**Epstein-Barr virus infection for 7 days versus resting primary human B cells (1 to 371 of 4087)**

Primary B cells from human blood were infected with the B95-8 strain of Epstein-Barr virus, and CD23+ infected cells were sorted after 7 days. The comparison is with resting CD19+ B cells that were sorted at isolation without culture. By this stage, infected cells are proliferating and express the viral latency proteins that sustain transformation.

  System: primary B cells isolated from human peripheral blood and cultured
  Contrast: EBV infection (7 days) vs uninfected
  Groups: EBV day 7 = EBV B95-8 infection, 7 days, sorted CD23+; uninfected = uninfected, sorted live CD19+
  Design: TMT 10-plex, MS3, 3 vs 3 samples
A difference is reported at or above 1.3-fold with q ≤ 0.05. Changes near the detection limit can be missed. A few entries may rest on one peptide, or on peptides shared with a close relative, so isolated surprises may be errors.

Of 7224 proteins compared, 2043 were higher and 2044 lower in “EBV day 7” than in “uninfected”.

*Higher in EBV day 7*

| symbol | protein | organism | fold |
| --- | --- | --- | --- |
| GINS3 | DNA replication complex GINS protein PSF3 | Homo sapiens | 33× |
| TK1 | Thymidine kinase, cytosolic | Homo sapiens | 30× |
| AURKA | Aurora kinase A | Homo sapiens | 28× |
| AURKB | Aurora kinase B | Homo sapiens | 26× |
| AS3MT | Arsenite methyltransferase | Homo sapiens | 22× |
| CD28 | T-cell-specific surface glycoprotein CD28 | Homo sapiens | 21× |
| SKA1 | SKA complex subunit 1 | Homo sapiens | 21× |
| PHLDA3 | Pleckstrin homology-like domain family A member 3 | Homo sapiens | 20× |
| EXO1 | Exonuclease 1 | Homo sapiens | 20× |
| DNA2 | DNA replication ATP-dependent helicase/nuclease DNA2 | Homo sapiens | 19× |
| NUF2 | Kinetochore protein Nuf2 | Homo sapiens | 19× |
| PLK1 | Serine/threonine-protein kinase PLK1 | Homo sapiens | 19× |
| OIP5 | Protein Mis18-beta | Homo sapiens | 18× |
| TYMS | Thymidylate synthase | Homo sapiens | 18× |
| PTTG1 | Securin | Homo sapiens | 17× |
| IQGAP3 | Ras GTPase-activating-like protein IQGAP3 | Homo sapiens | 17× |
| CCNA2 | Cyclin-A2 | Homo sapiens | 17× |
| UBE2C | Ubiquitin-conjugating enzyme E2 C | Homo sapiens | 16× |
| EBNA1 | Epstein-Barr nuclear antigen 1 | Epstein-Barr virus | 16× |
| CDCA2 | Cell division cycle-associated protein 2 | Homo sapiens | 16× |
| CHEK1 | Serine/threonine-protein kinase Chk1 | Homo sapiens | 16× |
| MT1X | Metallothionein-1X | Homo sapiens | 16× |
| EBNA-LP | Epstein-Barr nuclear antigen leader protein | Epstein-Barr virus | 16× |
| GIMAP6 | GTPase IMAP family member 6 | Homo sapiens | 15× |
| SPAG5 | Sperm-associated antigen 5 | Homo sapiens | 15× |
| INCENP | Inner centromere protein | Homo sapiens | 15× |
| FAH | Fumarylacetoacetase | Homo sapiens | 15× |
| EBNA3 | Epstein-Barr nuclear antigen 3 | Epstein-Barr virus | 15× |
| MND1 | Meiotic nuclear division protein 1 homolog | Homo sapiens | 15× |
| NCAPH | Condensin complex subunit 2 | Homo sapiens | 15× |
| SPC24 | Kinetochore protein Spc24 | Homo sapiens | 15× |
| SLC29A1 | Equilibrative nucleoside transporter 1 | Homo sapiens | 14× |
| DLGAP5 | Disks large-associated protein 5 | Homo sapiens | 14× |
| KIF4A | Chromosome-associated kinesin KIF4A | Homo sapiens | 14× |
| MKI67 | Proliferation marker protein Ki-67 | Homo sapiens | 14× |
| DHFR | Dihydrofolate reductase | Homo sapiens | 14× |
| FIRRM | FIGNL1-interacting regulator of recombination and mitosis | Homo sapiens | 14× |
| SPR | Sepiapterin reductase | Homo sapiens | 13× |
| TOP2A | DNA topoisomerase 2-alpha | Homo sapiens | 13× |
| GTSE1 | G2 and S phase-expressed protein 1 | Homo sapiens | 13× |
| ZWINT | Outer kinetochore KNL1 complex subunit ZWINT | Homo sapiens | 13× |
| POLE2 | DNA polymerase epsilon subunit 2 | Homo sapiens | 13× |
| CGREF1 | Cell growth regulator with EF hand domain protein 1 | Homo sapiens | 12× |
| FADS2 | Acyl-CoA 6-desaturase | Homo sapiens | 12× |
| PBK | Lymphokine-activated killer T-cell-originated protein kinase | Homo sapiens | 12× |
| ARHGAP11A | Rho GTPase-activating protein 11A | Homo sapiens | 12× |
| SCARF1 | Scavenger receptor class F member 1 | Homo sapiens | 12× |
| NT5DC2 | 5'-nucleotidase domain-containing protein 2 | Homo sapiens | 11× |
| MCRIP2 | MAPK regulated corepressor interacting protein 2 | Homo sapiens | 11× |
| ANLN | Anillin | Homo sapiens | 11× |
| BUB1 | Mitotic checkpoint serine/threonine-protein kinase BUB1 | Homo sapiens | 11× |
| GINS1 | DNA replication complex GINS protein PSF1 | Homo sapiens | 11× |
| NCAPD2 | Condensin complex subunit 1 | Homo sapiens | 11× |
| PSMC3IP | Homologous-pairing protein 2 homolog | Homo sapiens | 11× |
| IFI44L | Interferon-induced protein 44-like | Homo sapiens | 11× |
| EBNA4 | Epstein-Barr nuclear antigen 4 | Epstein-Barr virus | 11× |
| KIF18A | Kinesin-like protein KIF18A | Homo sapiens | 11× |
| SMTN | Smoothelin | Homo sapiens | 11× |
| KIF20A | Kinesin-like protein KIF20A | Homo sapiens | 11× |
| CCND2 | G1/S-specific cyclin-D2 | Homo sapiens | 11× |
| SKA3 | Spindle and kinetochore-associated protein 3 | Homo sapiens | 11× |
| AK4 | Adenylate kinase 4, mitochondrial | Homo sapiens | 11× |
| CLIC2 | Chloride intracellular channel protein 2 | Homo sapiens | 11× |
| CHI3L2 | Chitinase-3-like protein 2 | Homo sapiens | 11× |
| SPN | Leukosialin | Homo sapiens | 11× |
| NCAPG | Condensin complex subunit 3 | Homo sapiens | 11× |
| DIAPH3 | Protein diaphanous homolog 3 | Homo sapiens | 11× |
| KIF23 | Kinesin-like protein KIF23 | Homo sapiens | 11× |
| ERCC6L | DNA excision repair protein ERCC-6-like | Homo sapiens | 11× |
| LRRC20 | Leucine-rich repeat-containing protein 20 | Homo sapiens | 11× |
| SCD | Stearoyl-CoA desaturase | Homo sapiens | 10× |
| KIF11 | Kinesin-like protein KIF11 | Homo sapiens | 10× |
| CENPQ | Centromere protein Q | Homo sapiens | 10× |
| P2RY11 | P2Y purinoceptor 11 | Homo sapiens | 10× |
| CDC45 | Cell division control protein 45 homolog | Homo sapiens | 10× |
| GMNN | Geminin | Homo sapiens | 10× |
| UHRF1 | E3 ubiquitin-protein ligase UHRF1 | Homo sapiens | 10× |
| ESCO2 | N-acetyltransferase ESCO2 | Homo sapiens | 10× |
| SLC38A5 | Sodium-coupled neutral amino acid transporter 5 | Homo sapiens | 10× |
| NDC80 | Kinetochore protein NDC80 homolog | Homo sapiens | 10× |
| PKMYT1 | Membrane-associated tyrosine- and threonine-specific cdc2-inhibitory kinase | Homo sapiens | 10× |
| TNFRSF8 | Tumor necrosis factor receptor superfamily member 8 | Homo sapiens | 10× |
| CPM | Carboxypeptidase M | Homo sapiens | 10× |
| PCLAF | PCNA-associated factor | Homo sapiens | 9.9× |
| CBS | Cystathionine beta-synthase | Homo sapiens | 9.8× |
| CCNB2 | G2/mitotic-specific cyclin-B2 | Homo sapiens | 9.8× |
| TICRR | Treslin | Homo sapiens | 9.7× |
| PTMS | Parathymosin | Homo sapiens | 9.6× |
| JCHAIN | Immunoglobulin J chain | Homo sapiens | 9.6× |
| CDC7 | Cell division cycle 7-related protein kinase | Homo sapiens | 9.5× |
| BHLHA15 | Class A basic helix-loop-helix protein 15 | Homo sapiens | 9.5× |
| FBXO5 | F-box only protein 5 | Homo sapiens | 9.5× |
| FSCN1 | Fascin | Homo sapiens | 9.4× |
| DSCC1 | Sister chromatid cohesion protein DCC1 | Homo sapiens | 9.4× |
| ALDH1L2 | Mitochondrial 10-formyltetrahydrofolate dehydrogenase | Homo sapiens | 9.4× |
| TPX2 | Targeting protein for Xklp2 | Homo sapiens | 9.4× |
| P4HA2 | Prolyl 4-hydroxylase subunit alpha-2 | Homo sapiens | 9.3× |
| KIF22 | Kinesin-like protein KIF22 | Homo sapiens | 9.3× |
| RRM2 | Ribonucleoside-diphosphate reductase subunit M2 | Homo sapiens | 9.2× |
| ACOT7 | Cytosolic acyl coenzyme A thioester hydrolase | Homo sapiens | 9.2× |
| UBE2S | Ubiquitin-conjugating enzyme E2 S | Homo sapiens | 9.1× |
| KIFC1 | Kinesin-like protein KIFC1 | Homo sapiens | 9.1× |
| OASL | 2'-5'-oligoadenylate synthase-like protein | Homo sapiens | 9× |
| KIF15 | Kinesin-like protein KIF15 | Homo sapiens | 9× |
| CDC25C | M-phase inducer phosphatase 3 | Homo sapiens | 8.9× |
| RAD51 | DNA repair protein RAD51 homolog 1 | Homo sapiens | 8.9× |
| EBNA2 | Epstein-Barr nuclear antigen 2 | Epstein-Barr virus | 8.8× |
| ESPL1 | Separin | Homo sapiens | 8.6× |
| MYH3 | Myosin-3 | Homo sapiens | 8.6× |
| CD4 | T-cell surface glycoprotein CD4 | Homo sapiens | 8.6× |
| GINS4 | DNA replication complex GINS protein SLD5 | Homo sapiens | 8.6× |
| SMC4 | Structural maintenance of chromosomes protein 4 | Homo sapiens | 8.6× |
| CIT | Citron Rho-interacting kinase | Homo sapiens | 8.5× |
| CD300A | CMRF35-like molecule 8 | Homo sapiens | 8.5× |
| ZWILCH | Protein zwilch homolog | Homo sapiens | 8.4× |
| WDHD1 | WD repeat and HMG-box DNA-binding protein 1 | Homo sapiens | 8.4× |
| SLC43A3 | Equilibrative nucleobase transporter 1 | Homo sapiens | 8.4× |
| MYBL2 | Myb-related protein B | Homo sapiens | 8.3× |
| SKA2 | Spindle and kinetochore-associated protein 2 | Homo sapiens | 8.2× |
| CD86 | T-lymphocyte activation antigen CD86 | Homo sapiens | 8.2× |
| POLR3G | DNA-directed RNA polymerase III subunit RPC7 | Homo sapiens | 8.2× |
| PLIN2 | Perilipin-2 | Homo sapiens | 8.2× |
| SMC2 | Structural maintenance of chromosomes protein 2 | Homo sapiens | 8.2× |
| IFIT3 | Interferon-induced protein with tetratricopeptide repeats 3 | Homo sapiens | 8.2× |
| CCNB1 | G2/mitotic-specific cyclin-B1 | Homo sapiens | 8× |
| NPM3 | Nucleoplasmin-3 | Homo sapiens | 8× |
| USP18 | Ubl carboxyl-terminal hydrolase 18 | Homo sapiens | 8× |
| MCM4 | DNA replication licensing factor MCM4 | Homo sapiens | 8× |
| HK2 | Hexokinase-2 | Homo sapiens | 7.9× |
| HMMR | Hyaluronan mediated motility receptor | Homo sapiens | 7.8× |
| SLC20A1 | Sodium-dependent phosphate transporter 1 | Homo sapiens | 7.8× |
| CHAF1B | Chromatin assembly factor 1 subunit B | Homo sapiens | 7.8× |
| SHCBP1 | SHC SH2 domain-binding protein 1 | Homo sapiens | 7.8× |
| SLC1A5 | Neutral amino acid transporter B(0) | Homo sapiens | 7.8× |
| GSDME | Gasdermin-E | Homo sapiens | 7.7× |
| ORC6 | Origin recognition complex subunit 6 | Homo sapiens | 7.7× |
| KNSTRN | Small kinetochore-associated protein | Homo sapiens | 7.6× |
| CDK1 | Cyclin-dependent kinase 1 | Homo sapiens | 7.6× |
| RECQL4 | ATP-dependent DNA helicase Q4 | Homo sapiens | 7.6× |
| ATAD5 | ATPase family AAA domain-containing protein 5 | Homo sapiens | 7.6× |
| SPATS2L | SPATS2-like protein | Homo sapiens | 7.6× |
| CMBL | Carboxymethylenebutenolidase homolog | Homo sapiens | 7.6× |
| LDLR | Low-density lipoprotein receptor | Homo sapiens | 7.5× |
| CKAP2L | Cytoskeleton-associated protein 2-like | Homo sapiens | 7.4× |
| FABP3 | Fatty acid-binding protein, heart | Homo sapiens | 7.4× |
| MCM7 | DNA replication licensing factor MCM7 | Homo sapiens | 7.4× |
| KIF14 | Kinesin-like protein KIF14 | Homo sapiens | 7.3× |
| DPCD | Protein DPCD | Homo sapiens | 7.3× |
| WDR62 | WD repeat-containing protein 62 | Homo sapiens | 7.3× |
| LAMP3 | Lysosome-associated membrane glycoprotein 3 | Homo sapiens | 7.3× |
| SLC5A3 | Sodium/myo-inositol cotransporter | Homo sapiens | 7.3× |
| BIRC5 | Baculoviral IAP repeat-containing protein 5 | Homo sapiens | 7.2× |
| TTK | Dual specificity protein kinase TTK | Homo sapiens | 7.2× |
| PIR | Pirin | Homo sapiens | 7.2× |
| GNAI1 | Guanine nucleotide-binding protein G(i) subunit alpha-1 | Homo sapiens | 7.2× |
| EBI3 | Interleukin-27 subunit beta | Homo sapiens | 7.2× |
| PYCR1 | Pyrroline-5-carboxylate reductase 1, mitochondrial | Homo sapiens | 7.2× |
| RACGAP1 | Rac GTPase-activating protein 1 | Homo sapiens | 7.1× |
| HELLS | Lymphoid-specific helicase | Homo sapiens | 7.1× |
| CENPK | Centromere protein K | Homo sapiens | 7.1× |
| RRM1 | Ribonucleoside-diphosphate reductase large subunit | Homo sapiens | 7.1× |
| CKS2 | Cyclin-dependent kinases regulatory subunit 2 | Homo sapiens | 7.1× |
| CENPI | Centromere protein I | Homo sapiens | 7× |
| TNFSF11 | Tumor necrosis factor ligand superfamily member 11 | Homo sapiens | 7× |
| MTHFD2 | Bifunctional methylenetetrahydrofolate dehydrogenase/cyclohydrolase, mitochondrial | Homo sapiens | 7× |
| KNL1 | Outer kinetochore KNL1 complex subunit KNL1 | Homo sapiens | 6.9× |
| KIF2C | Kinesin-like protein KIF2C | Homo sapiens | 6.9× |
| CHAF1A | Chromatin assembly factor 1 subunit A | Homo sapiens | 6.9× |
| CEP55 | Centrosomal protein of 55 kDa | Homo sapiens | 6.8× |
| FRRS1 | Ferric-chelate reductase 1 | Homo sapiens | 6.7× |
| FANCI | Fanconi anemia group I protein | Homo sapiens | 6.7× |
| IFIT1 | Antiviral innate immune response effector IFIT1 | Homo sapiens | 6.6× |
| CDC6 | Cell division control protein 6 homolog | Homo sapiens | 6.5× |
| TRX2 | Triplex capsid protein 2 | Epstein-Barr virus | 6.5× |
| IFI44 | Interferon-induced protein 44 | Homo sapiens | 6.5× |
| CYP51A1 | Lanosterol 14-alpha demethylase | Homo sapiens | 6.4× |
| POMP | Proteasome maturation protein | Homo sapiens | 6.4× |
| CCDC167 | Coiled-coil domain-containing protein 167 | Homo sapiens | 6.4× |
| CENPF | Centromere protein F | Homo sapiens | 6.3× |
| CHAC2 | Glutathione-specific gamma-glutamylcyclotransferase 2 | Homo sapiens | 6.3× |
| MASTL | Serine/threonine-protein kinase greatwall | Homo sapiens | 6.3× |
| MCM2 | DNA replication licensing factor MCM2 | Homo sapiens | 6.3× |
| MGST2 | Microsomal glutathione S-transferase 2 | Homo sapiens | 6.3× |
| NEDD4 | E3 ubiquitin-protein ligase NEDD4 | Homo sapiens | 6.2× |
| SEMA4A | Semaphorin-4A | Homo sapiens | 6.2× |
| FASN | Fatty acid synthase | Homo sapiens | 6.2× |

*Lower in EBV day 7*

| gene name | description | fold |
| --- | --- | --- |
| COBLL1 | Cordon-bleu protein-like 1 | 27× |
| DCLK2 | Serine/threonine-protein kinase DCLK2 | 25× |
| LAIR1 | Leukocyte-associated immunoglobulin-like receptor 1 | 22× |
| CXCR4 | C-X-C chemokine receptor type 4 | 21× |
| FCRL1 | Fc receptor-like protein 1 | 20× |
| CBX7 | Chromobox protein homolog 7 | 20× |
| MECP2 | Methyl-CpG-binding protein 2 | 19× |
| PPP1R14A | Protein phosphatase 1 regulatory subunit 14A | 19× |
| CRIP2 | Cysteine-rich protein 2 | 18× |
| TMT1A | Thiol S-methyltransferase TMT1A | 16× |
| HMGN4 | High mobility group nucleosome-binding domain-containing protein 4 | 15× |
| H1-4 | Histone H1.4 | 14× |
| H3-3A | Histone H3.3 | 14× |
| CREBRF | CREB3 regulatory factor | 13× |
| VAV3 | Guanine nucleotide exchange factor VAV3 | 13× |
| BANK1 | B-cell scaffold protein with ankyrin repeats | 13× |
| CDKN1B | Cyclin-dependent kinase inhibitor 1B | 13× |
| SNX18 | Sorting nexin-18 | 12× |
| H1-10 | Histone H1.10 | 12× |
| HLA-DOB | HLA class II histocompatibility antigen, DO beta chain | 12× |
| SESN3 | Sestrin-3 | 12× |
| PHF1 | PHD finger protein 1 | 11× |
| DDAH2 | Putative hydrolase DDAH2 | 11× |
| NT5E | 5'-nucleotidase | 11× |
| ANKMY2 | Ankyrin repeat and MYND domain-containing protein 2 | 9.9× |
| BACH2 | Transcription regulator protein BACH2 | 9.8× |
| BCL2L11 | Bcl-2-like protein 11 | 9.3× |
| CORO2B | Coronin-2B | 8.9× |
| AKAP7 | A-kinase anchor protein 7 isoform gamma | 8.7× |
| ALOX5AP | Arachidonate 5-lipoxygenase-activating protein | 8.5× |
| RASGRP2 | RAS guanyl-releasing protein 2 | 8.4× |
| CYRIA | CYFIP-related Rac1 interactor A | 8.3× |
| CLEC3B | Tetranectin | 7.8× |
| TCL1A | T-cell leukemia/lymphoma protein 1A | 7.6× |
| SP4 | Transcription factor Sp4 | 7.5× |
| LHPP | Phospholysine phosphohistidine inorganic pyrophosphate phosphatase | 7.5× |
| ADARB1 | Double-stranded RNA-specific editase 1 | 7.4× |
| H1-2 | Histone H1.2 | 7.2× |
| SLC25A24 | Mitochondrial adenyl nucleotide antiporter SLC25A24 | 7.2× |
| ALOX5 | Polyunsaturated fatty acid 5-lipoxygenase | 7× |
| PSTPIP1 | Proline-serine-threonine phosphatase-interacting protein 1 | 6.8× |
| RGL2 | Ral guanine nucleotide dissociation stimulator-like 2 | 6.8× |
| CD1C | T-cell surface glycoprotein CD1c | 6.7× |
| ZNF652 | Zinc finger protein 652 | 6.7× |
| H1-0 | Histone H1.0 | 6.6× |
| TAGAP | T-cell activation Rho GTPase-activating protein | 6.6× |
| NEIL1 | Endonuclease 8-like 1 | 6.5× |
| PNPLA7 | Patatin-like phospholipase domain-containing protein 7 | 6.4× |
| H1-3 | Histone H1.3 | 6.2× |
| HCK | Tyrosine-protein kinase HCK | 6.1× |
| ITGAX | Integrin alpha-X | 6.1× |
| DAGLB | Diacylglycerol lipase-beta | 6.1× |
| TNFRSF13C | Tumor necrosis factor receptor superfamily member 13C | 6× |
| AHNAK | Neuroblast differentiation-associated protein AHNAK | 6× |
| SELENOH | Selenoprotein H | 5.9× |
| ZNF22 | Zinc finger protein 22 | 5.9× |
| RMDN2 | Regulator of microtubule dynamics protein 2 | 5.8× |
| PTPRCAP | Protein tyrosine phosphatase receptor type C-associated protein | 5.8× |
| CD180 | CD180 antigen | 5.7× |
| NDRG1 | Protein NDRG1 | 5.7× |
| TECPR1 | Tectonin beta-propeller repeat-containing protein 1 | 5.7× |
| TSPAN33 | Tetraspanin-33 | 5.6× |
| SAP30L | Histone deacetylase complex subunit SAP30L | 5.5× |
| ECI1 | Enoyl-CoA delta isomerase 1, mitochondrial | 5.5× |
| RPS6KA5 | Ribosomal protein S6 kinase alpha-5 | 5.5× |
| TP53I11 | Tumor protein p53-inducible protein 11 | 5.4× |
| PGM2L1 | Glucose 1,6-bisphosphate synthase | 5.3× |
| NAAA | N-acylethanolamine-hydrolyzing acid amidase | 5.3× |
| AMPD3 | AMP deaminase 3 | 5.3× |
| MICAL3 | [F-actin]-monooxygenase MICAL3 | 5.3× |
| IGFBP2 | Insulin-like growth factor-binding protein 2 | 5.2× |
| VWA5A | von Willebrand factor A domain-containing protein 5A | 5.2× |
| ZNF501 | Zinc finger protein 501 | 5.2× |
| GNA13 | Guanine nucleotide-binding protein subunit alpha-13 | 5.2× |
| TSPAN13 | Tetraspanin-13 | 5.1× |
| ARHGAP25 | Rho GTPase-activating protein 25 | 5.1× |
| CD37 | Leukocyte antigen CD37 | 5.1× |
| PTGS1 | Prostaglandin G/H synthase 1 | 5.1× |
| TLNRD1 | Talin rod domain-containing protein 1 | 5× |
| HP1BP3 | Heterochromatin protein 1-binding protein 3 | 5× |
| SPOCK2 | Testican-2 | 5× |
| RALGPS2 | Ras-specific guanine nucleotide-releasing factor RalGPS2 | 5× |
| THBS1 | Thrombospondin-1 | 4.9× |
| TMLHE | Trimethyllysine dioxygenase, mitochondrial | 4.9× |
| OSBPL10 | Oxysterol-binding protein-related protein 10 | 4.9× |
| VAMP2 | Vesicle-associated membrane protein 2 | 4.9× |
| GALT | Galactose-1-phosphate uridylyltransferase | 4.9× |
| SIGLEC5 | Sialic acid-binding Ig-like lectin 5 | 4.9× |
| HBP1 | HMG box-containing protein 1 | 4.8× |
| HDHD2 | Haloacid dehalogenase-like hydrolase domain-containing protein 2 | 4.8× |
| CAPG | Macrophage-capping protein | 4.8× |
| TGFBR2 | TGF-beta receptor type-2 | 4.7× |
| ABAT | 4-aminobutyrate aminotransferase, mitochondrial | 4.7× |
| DCK | Deoxycytidine kinase | 4.7× |
| PLEKHA1 | Pleckstrin homology domain-containing family A member 1 | 4.7× |
| CCSAP | Centriole, cilia and spindle-associated protein | 4.6× |
| RRAGC | Ras-related GTP-binding protein C | 4.6× |
| SFXN3 | Sideroflexin-3 | 4.6× |
| MGST3 | Glutathione S-transferase 3, mitochondrial | 4.6× |
| LTA4H | Leukotriene A-4 hydrolase | 4.6× |
| CRYL1 | Lambda-crystallin homolog | 4.6× |
| SMUG1 | Single-strand selective monofunctional uracil DNA glycosylase | 4.5× |
| SH3BGRL3 | SH3 domain-binding glutamic acid-rich-like protein 3 | 4.5× |
| ITGAM | Integrin alpha-M | 4.5× |
| TSPO | Translocator protein | 4.5× |
| EPB41 | Protein 4.1 | 4.5× |
| ST14 | Suppressor of tumorigenicity 14 protein | 4.5× |
| CA5B | Carbonic anhydrase 5B, mitochondrial | 4.4× |
| PGM2 | Phosphopentomutase | 4.4× |
| PHYKPL | 5-phosphohydroxy-L-lysine phospho-lyase | 4.4× |
| HMGN1 | Non-histone chromosomal protein HMG-14 | 4.4× |
| CYBB | NADPH oxidase 2 | 4.4× |
| SDR39U1 | Epimerase family protein SDR39U1 | 4.4× |
| GGPS1 | Geranylgeranyl pyrophosphate synthase | 4.4× |
| C16orf86 | Uncharacterized protein C16orf86 | 4.4× |
| TSTD1 | Thiosulfate:glutathione sulfurtransferase | 4.4× |
| ALDH9A1 | 4-trimethylaminobutyraldehyde dehydrogenase | 4.3× |
| GALM | Galactose mutarotase | 4.3× |
| MMRN1 | Multimerin-1 | 4.3× |
| HMGN3 | High mobility group nucleosome-binding domain-containing protein 3 | 4.2× |
| PTPRC | Receptor-type tyrosine-protein phosphatase C | 4.2× |
| PTPRJ | Receptor-type tyrosine-protein phosphatase eta | 4.2× |
| COL1A1 | Collagen alpha-1(I) chain | 4.2× |
| ZMYND11 | Zinc finger MYND domain-containing protein 11 | 4.2× |
| HMGA1 | High mobility group protein HMG-I/HMG-Y | 4.2× |
| STARD10 | START domain-containing protein 10 | 4.2× |
| PLEKHG1 | Pleckstrin homology domain-containing family G member 1 | 4.2× |
| FOXO1 | Forkhead box protein O1 | 4.2× |
| SNAPIN | SNARE-associated protein Snapin | 4.2× |
| PDP1 | [Pyruvate dehydrogenase [acetyl-transferring]]-phosphatase 1, mitochondrial | 4.2× |
| ITPRIP | Inositol 1,4,5-trisphosphate receptor-interacting protein | 4.1× |
| ENGASE | Cytosolic endo-beta-N-acetylglucosaminidase | 4.1× |
| TTC9 | Tetratricopeptide repeat protein 9A | 4.1× |
| PRICKLE1 | Prickle-like protein 1 | 4.1× |
| CAPN2 | Calpain-2 catalytic subunit | 4.1× |
| FBP1 | Fructose-1,6-bisphosphatase 1 | 4.1× |
| WDR37 | WD repeat-containing protein 37 | 4× |
| FAM169A | Soluble lamin-associated protein of 75 kDa | 4× |
| NSMCE4A | Non-structural maintenance of chromosomes element 4 homolog A | 4× |
| CHMP1B | Charged multivesicular body protein 1b | 4× |
| PECAM1 | Platelet endothelial cell adhesion molecule | 4× |
| MAZ | Myc-associated zinc finger protein | 4× |
| ALDH5A1 | Succinate-semialdehyde dehydrogenase, mitochondrial | 4× |
| BTD | Biotinidase | 4× |
| EML4 | Echinoderm microtubule-associated protein-like 4 | 3.9× |
| PDPR | Pyruvate dehydrogenase phosphatase regulatory subunit, mitochondrial | 3.9× |
| GNB5 | Guanine nucleotide-binding protein subunit beta-5 | 3.9× |
| PDLIM2 | PDZ and LIM domain protein 2 | 3.9× |
| PLEKHA2 | Pleckstrin homology domain-containing family A member 2 | 3.9× |
| ZNF512 | Zinc finger protein 512 | 3.9× |
| INPP5F | Phosphatidylinositide phosphatase SAC2 | 3.9× |
| POC1B | POC1 centriolar protein homolog B | 3.8× |
| ANTXR2 | Anthrax toxin receptor 2 | 3.8× |
| SPI1 | Transcription factor PU.1 | 3.8× |
| IFRD1 | Interferon-related developmental regulator 1 | 3.8× |
| TPP1 | Tripeptidyl-peptidase 1 | 3.8× |
| H2AC21 | Histone H2A type 2-B | 3.8× |
| MAPK13 | Mitogen-activated protein kinase 13 | 3.7× |
| MDM1 | Nuclear protein MDM1 | 3.7× |
| H2BC18 | Histone H2B type 2-F | 3.7× |
| VMAC | Vimentin-type intermediate filament-associated coiled-coil protein | 3.7× |
| KMO | Kynurenine 3-monooxygenase | 3.6× |
| TMA7 | Translation machinery-associated protein 7 | 3.6× |
| CEP120 | Centrosomal protein of 120 kDa | 3.6× |
| H2BC26 | Histone H2B type 3-B | 3.6× |
| PCIF1 | mRNA (2'-O-methyladenosine-N(6)-)-methyltransferase | 3.6× |
| TCEAL5 | Transcription elongation factor A protein-like 5 | 3.6× |
| C19orf53 | Leydig cell tumor 10 kDa protein homolog | 3.6× |
| ALAD | Delta-aminolevulinic acid dehydratase | 3.6× |
| HEBP2 | Heme-binding protein 2 | 3.6× |
| PYCR3 | Pyrroline-5-carboxylate reductase 3 | 3.6× |
| SCRN1 | Secernin-1 | 3.6× |
| OPA3 | Optic atrophy 3 protein | 3.6× |
| PTDSS1 | Phosphatidylserine synthase 1 | 3.5× |
| ARHGAP24 | Rho GTPase-activating protein 24 | 3.5× |
| PECR | Peroxisomal trans-2-enoyl-CoA reductase | 3.5× |
| DOCK11 | Dedicator of cytokinesis protein 11 | 3.5× |
| CMAS | N-acylneuraminate cytidylyltransferase | 3.5× |
| CHKB | Choline/ethanolamine kinase | 3.5× |
| MAP2K3 | Dual specificity mitogen-activated protein kinase kinase 3 | 3.5× |
| IKBKE | Inhibitor of nuclear factor kappa-B kinase subunit epsilon | 3.5× |
| FN1 | Fibronectin | 3.5× |
| PKIG | cAMP-dependent protein kinase inhibitor gamma | 3.5× |
| RIPOR2 | Rho family-interacting cell polarization regulator 2 | 3.5× |
| CYBC1 | Cytochrome b-245 chaperone 1 | 3.5× |

Cell cycle proteins and the viral nuclear antigens EBNA1, EBNA-LP and EBNA3 are among the largest increases. Decreases include resting and naive B cell regulators such as BACH2, BANK1, FCRL1 and CXCR4.